Toxoplasma gondii TGGT1_222170 (Dense-granule antigen DG32)

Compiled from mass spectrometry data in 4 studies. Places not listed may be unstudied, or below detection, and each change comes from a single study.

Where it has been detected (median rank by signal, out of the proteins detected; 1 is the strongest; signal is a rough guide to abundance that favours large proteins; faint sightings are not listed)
cultured cells	no. 710 of 2600 (1 study)
tachyzoites	no. 1200 of 4800 (2 studies, 1100 to 1200)

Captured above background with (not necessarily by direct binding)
SDHB-HA pull-down vs QCR2-HA pull-down — anti-HA immunoprecipitations from Toxoplasma gondii tachyzoites — quantified only in SDHB-HA IP (n=4)